Title: Bacillus subtilis glcT (PtsGHI operon antiterminator)

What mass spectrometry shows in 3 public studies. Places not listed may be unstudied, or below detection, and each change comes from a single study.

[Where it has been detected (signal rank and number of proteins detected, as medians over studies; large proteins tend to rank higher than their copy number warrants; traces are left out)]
cultured cells; no. 1200 of 2200 (1 study)
pellicle biofilm; no. 1500 of 2500 (1 study)

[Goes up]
Bacillus subtilis PY79 wild-type cells; 3% ethanol (60 min) vs untreated: 1.8× (n=3)
Bacillus subtilis PY79 cells with clean deletion of rsbRA-rsbS and all other stressosome components; 3% ethanol (60 min) vs untreated, in stressosome deletion strain: 1.9× (n=3)